Title: Drosophila melanogaster Protein flightless-1 (fliI) [Q24020]

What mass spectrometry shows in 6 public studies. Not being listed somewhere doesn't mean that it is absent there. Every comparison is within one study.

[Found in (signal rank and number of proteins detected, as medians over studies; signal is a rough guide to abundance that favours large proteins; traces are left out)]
* S2R+ cells | rank 1100 of 4200 (1 study)
* head | rank 2900 of 5800 (2 studies, 2600 to 3200)
* larva | rank 3100 of 5000 (1 study)
* prepupa | rank 3900 of 6900 (1 study)

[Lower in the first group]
* dissected guts of adult female Drosophila melanogaster | P. entomophila infection (16 h) vs uninfected | 1.6× (n=5)

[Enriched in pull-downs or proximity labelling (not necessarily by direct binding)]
* anti-GFP pull-downs from salivary glands of third instar Drosophila melanogaster larvae | MIM-Emerald pull-down vs yw control pull-down | 5.2× (n=4)